## Ly6g6f (Ly6g6f protein) in Mus musculus [B2RXM6]

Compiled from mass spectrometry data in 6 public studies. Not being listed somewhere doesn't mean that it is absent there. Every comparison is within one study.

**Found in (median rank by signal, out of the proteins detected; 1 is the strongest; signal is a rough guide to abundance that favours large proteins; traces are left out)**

- lineage-negative bone marrow cells — rank 1800 of 4000 (1 study)
- spleen — rank 4600 of 8500 (2 studies, 3300 to 5900)
- bone marrow inflammatory monocytes — rank 4400 of 6700 (1 study)

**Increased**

- spleen of C57BL/6J mice; 4 weeks vs 1 week of age: 2.5x (n=10)

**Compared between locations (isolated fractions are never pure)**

- Mus musculus nuclear extract; lung vs liver, ZT7: quantified only in Lung ZT7 (n=3)
- Mus musculus nuclear extract; lung vs liver, ZT10: quantified only in Lung ZT10 (n=3)